== rad50 – DNA repair protein RAD50, Drosophila melanogaster ==

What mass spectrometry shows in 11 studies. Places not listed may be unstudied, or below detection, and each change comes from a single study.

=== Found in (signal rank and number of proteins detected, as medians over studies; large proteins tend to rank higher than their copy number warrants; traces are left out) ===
* S2R+ cells [#530 of 4200 (1 study)]
* preblastoderm embryo extract [#640 of 2500 (1 study)]
* prepupa [#3900 of 6900 (1 study)]

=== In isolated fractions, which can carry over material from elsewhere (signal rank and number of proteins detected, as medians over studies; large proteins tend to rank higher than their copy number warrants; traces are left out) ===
* embryo, nuclear matrix [#310 of 1300 (1 study)]
* embryo, nucleus [#520 of 3600 (1 study)]
* S2 cells, lipid droplets [#590 of 4100 (1 study)]
* Kc167 cells, nucleus [#800 of 3600 (1 study)]

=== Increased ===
* RpS3 heterozygous mutant vs wild type [wing imaginal discs of third-instar larvae of Drosophila melanogaster]: 2.2× (n=3)

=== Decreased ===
* additional heterozygous Xrp1 M2-73 mutation vs RpS3 heterozygous mutant alone [wing imaginal discs of third-instar larvae of Drosophila melanogaster]: 2.1× (n=3)

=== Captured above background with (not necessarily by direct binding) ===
* NTAP-Ph pull-down vs mock pull-down [anti-protein A pull-downs from cryo-milled Drosophila melanogaster embryos]: 2.3× (n=3)
* Rad50 IP in wild type vs rad50 knockout [central nervous system of wandering third-instar Drosophila melanogaster larvae, anti-Rad50 immunoprecipitation]: quantified only in wild type (n=3)
* formaldehyde crosslinked vs non-crosslinked [oligo-dT polyA+ RNA pull-downs from Drosophila S2 cells]: quantified only in FA (n=3)